Gallus gallus INPP5A (Inositol-polyphosphate 5-phosphatase)

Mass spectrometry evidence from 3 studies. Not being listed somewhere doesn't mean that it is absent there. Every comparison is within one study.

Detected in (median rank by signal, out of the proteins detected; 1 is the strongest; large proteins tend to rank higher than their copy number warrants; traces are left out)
* chondrogenic micromass culture [no. 2400 of 5900 (1 study)]
* brain [no. 4300 of 6300 (1 study)]

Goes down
* chondrogenic micromass cultures from chicken embryonic limb bud chondroprogenitor cells | day 15 vs day 1 of chondrogenic culture | 1.6x (n=3)

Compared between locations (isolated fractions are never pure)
* Gallus gallus embryo cells | migrasomes (collagen) vs cell body | 2.8x higher (n=3)
* Gallus gallus embryo cells | migrasomes (trypsin) vs cell body | 2.2x higher (n=2)